**Plasmodium falciparum PF3D7_0507100 60S ribosomal protein L4**

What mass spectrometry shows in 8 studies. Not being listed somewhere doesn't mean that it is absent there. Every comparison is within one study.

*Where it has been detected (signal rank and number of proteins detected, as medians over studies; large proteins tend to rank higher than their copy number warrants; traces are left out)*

- cultured cells; no. 40 of 3500 (3 studies, 24 to 140)
- gametocytes; no. 48 of 4300 (1 study)
- asexual blood stage (Plasmodium falciparum with Homo sapiens); no. 66 of 5900 (1 study)
- cultured cells (Plasmodium falciparum with Homo sapiens); no. 130 of 2500 (1 study)
- stage V gametocytes; no. 190 of 2300 (1 study)

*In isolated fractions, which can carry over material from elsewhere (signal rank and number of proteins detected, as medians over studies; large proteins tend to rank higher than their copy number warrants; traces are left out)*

- gametocytes, 25-35% sucrose fraction; no. 480 of 1600 (1 study)
- gametocytes, 35-45% sucrose fraction; no. 510 of 1700 (1 study)

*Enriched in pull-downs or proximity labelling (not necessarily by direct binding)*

- anti-HA immunoprecipitates from Plasmodium falciparum DiCre clone II3 parasites in human erythrocytes at 16 h post-invasion | PfAP2-P-3HA pull-down vs control pull-down | 2.2x (n=3)